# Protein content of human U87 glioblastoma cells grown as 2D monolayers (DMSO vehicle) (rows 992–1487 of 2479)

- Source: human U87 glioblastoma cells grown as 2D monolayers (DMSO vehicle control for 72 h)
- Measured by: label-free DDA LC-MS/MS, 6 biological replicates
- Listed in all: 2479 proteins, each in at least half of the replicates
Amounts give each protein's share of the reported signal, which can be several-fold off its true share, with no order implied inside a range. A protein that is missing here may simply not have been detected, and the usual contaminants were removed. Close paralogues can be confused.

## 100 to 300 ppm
- ABR
- AKR1C2
- ARFGAP1
- ATP5MF
- CA9
- CAPRIN1
- CCAR1
- CDC37
- COMMD2
- COPS2
- CRYZ
- CSTB
- CYB5R1
- DPM1
- DPP7
- EIF5
- EIF6
- FAP
- G3BP1
- GCLC
- GLO1
- GNB1
- GOT1
- H2BC26
- HP1BP3
- HSPA14
- HTRA1
- IMPA1
- ITGA5
- ITGB3
- KCTD12
- KIF5B
- LXN
- MRPL44
- MTLN
- NADSYN1
- NAPA
- NCLN
- NSF
- NSUN2
- PAAF1
- PICALM
- PML
- PRDX4
- PREPL
- PSMC1
- PTCD3
- RAB27A
- RAD50
- RCN1
- RFC2
- RHEB
- RIF1
- RPL39
- RRP1
- RUSF1
- SEPTIN7
- SERPINB6
- SLC25A20
- SMS
- SNX3
- TMPO
- TMT1B
- TRA2A
- UBE2Z
- UGP2
- UPF2
- VDAC3

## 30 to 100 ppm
- ABCB8
- ABCD3
- ACACA
- ACAD9
- ACBD3
- ACP1
- ACSF2
- ACSF3
- ACSL1
- ACTR1A
- ADAR
- ADD3
- ADPGK
- AFG3L2
- AGPAT4
- AGPS
- AGTRAP
- AHNAK2
- AIMP2
- AK2
- ALDH1A3
- ALDH3A2
- AP1M1
- AP1S2
- AP3S1
- APEH
- API5
- AQR
- ARF5
- ARF6
- ARGLU1
- ARL2
- ARL3
- ARL8B
- ARMCX3
- ARPC1A
- ARPC5L
- ASS1
- ATG5
- ATP5IF1
- ATP5ME
- ATP5MJ
- ATP6AP2
- ATP6V1B2
- ATP6V1H
- B2M
- B3GAT3
- BAX
- BAZ1B
- BCAT1
- BCLAF1
- BLMH
- BPNT1
- BROX
- BTF3L4
- CADPS
- CALD1
- CALM3
- CAMK2D
- CAPNS1
- CARM1
- CBX3
- CBX5
- CCAR2
- CCDC47
- CD2AP
- CD59
- CD99
- CDC42BPA
- CEPT1
- CERS6
- CFAP20
- CHID1
- CHM
- CHTOP
- CISD2
- CNOT3
- COMT
- COPS6
- CORO2B
- COX6C
- CPSF3
- CSNK2A1
- CSNK2B
- CTNNBL1
- CTPS1
- CUL2
- CYBA
- CYC1
- DAD1
- DCAF13
- DCK
- DCTN3
- DDX1
- DECR1
- DHX16
- DIAPH1
- DIS3
- DLD
- DNAJC11
- DNAJC3
- DNAJC8
- DOCK6
- DOCK7
- DPAGT1
- DPP9
- DYNLL1
- ECH1
- ECHS1
- ECI2
- EDIL3
- EEF1B2
- EFHD2
- EIF2A
- EIF2AK4
- EIF2B3
- EIF2B5
- EIF3H
- EIF3I
- EIF3K
- EIF4E
- ELOVL1
- ELOVL5
- ELP3
- EMD
- EOGT
- ERGIC3
- ESD
- ETFA
- FABP5
- FAF2
- FAM120A
- FAR1
- FBL
- FEN1
- FH
- FKBP3
- FKBP4
- FN3KRP
- FTH1
- FTSJ3
- GABARAP
- GAK
- GALE
- GALNS
- GALNT7
- GAR1
- GBA1
- GBF1
- GFM1
- GGH
- GLRX3
- GLUD1
- GNL1
- GNL3
- GNPAT
- GNPDA1
- GOT2
- GPAA1
- GSK3A
- GSTM4
- GTF3C1
- GUSB
- HAT1
- HDGF
- HMGA1
- HMGB2
- HMGB3
- HMGCL
- HNRNPA1
- HNRNPC
- HNRNPF
- HNRNPK
- HNRNPM
- HS2ST1
- HSD17B10
- HSDL1
- HSPA2
- HTT
- IDH3B
- IDI1
- IGF2R
- IK
- IKBIP
- ILK
- ILVBL
- INF2
- IPO11
- ITGA2
- ITGA3
- JAGN1
- KIF23
- KIF27
- KYAT3
- LACTB
- LAMP1
- LAS1L
- LBR
- LIMA1
- LLPH
- LMF2
- LOXL2
- LRRC47
- LTA4H
- LUC7L2
- MAOA
- MAP2K6
- MAPK1
- MCM2
- MCM7
- MESD
- METAP2
- MIPEP
- MMUT
- MRC2
- MRPL12
- MRPL28
- MRPS5
- MRRF
- MSH2
- MTDH
- MTREX
- MTX1
- MXRA7
- MYCBP2
- NAP1L4
- NCAPG
- NCCRP1
- NCL
- NDUFA12
- NDUFS7
- NIFK
- NNMT
- NNT
- NOP2
- NPC1
- NRAS
- NRP1
- NT5C2
- NT5DC2
- NUB1
- OCIAD2
- OPA1
- P3H1
- PA2G4
- PACSIN2
- PAFAH1B3
- PARP4
- PARVA
- PBXIP1
- PCID2
- PCK2
- PCNA
- PDGFRB
- PDLIM7
- PEPD
- PES1
- PEX11B
- PEX3
- PFDN6
- PGM3
- PIK3C2A
- PLCG1
- PLD1
- PLIN3
- PLK1
- PLOD3
- PLRG1
- POLR2H
- PPIF
- PPP1CA
- PPP2R2A
- PPP3CA
- PRDX2
- PRKG1
- PRKRA
- PROCR
- PRPF40A
- PRPS1
- PRRC1
- PRXL2A
- PSAP
- PSMA3
- PSMA4
- PSMC2
- PSMC5
- PSMD4
- PSME3
- PSMG1
- PTDSS1
- PTGES2
- PTGFRN
- PTK2
- PTPRA
- PUF60
- RAB21
- RAB32
- RAB34
- RAB5B
- RABGGTB
- RAE1
- RBM12B
- RBM25
- RBM39
- RDX
- REEP5
- RHOA
- RHOT1
- RNF170
- RPA1
- RPL23
- RPL37A
- RPL38
- RPL7L1
- RPS12
- RPS27
- RRBP1
- RRM2
- RRM2B
- SAT2
- SBDS
- SCRN1
- SCRN3
- SCYL1
- SDHC
- SEC23B
- SEC31A
- SEL1L
- SENP3
- SEPTIN11
- SEPTIN9
- SERP1
- SERPINB1
- SERPINB5
- SERPINB8
- SF3A1
- SF3A2
- SF3B2
- SFXN1
- SFXN3
- SGSH
- SLC12A6
- SLC16A3
- SLC27A1
- SLC2A3
- SLC30A7
- SLC38A1
- SLC39A9
- SLC67A1
- SMARCA1
- SMARCA4
- SMC3
- SMPD4
- SNX2
- SNX6
- SPAG9
- SPCS2
- SRP72
- STAG2
- STAT2
- STEAP3
- STIP1
- STX4
- STXBP1
- SUCLG2
- SUPV3L1
- SVIL
- SWAP70
- SYNCRIP
- TAP1
- TAP2
- TBCD
- TBL2
- TCAF2
- TDP1
- TES
- THG1L
- THOC5
- THUMPD3
- THYN1
- TIAL1
- TIMM21
- TIMM50
- TIPRL
- TJP1
- TMED1
- TMED3
- TMEM245
- TMEM41B
- TMEM63B
- TMEM87A
- TMEM97
- TMX3
- TNFRSF14
- TNPO1
- TNPO3
- TOMM70
- TOP2A
- TP53RK
- TPM3
- TPMT
- TPR
- TRIM22
- TRIP13
- TRNT1
- TUBB6
- TUBGCP2
- TXNDC17
- UBA3
- UBE2D3
- UBTF
- UFD1
- UQCR10
- UQCRFS1
- USP39
- USP47
- UTP18
- UTP4
- VAC14
- VARS1
- VKORC1
- WNT5A
- XPNPEP1
- XPO7
- XRCC4
- XRN1
- YTHDC1
- ZC3H13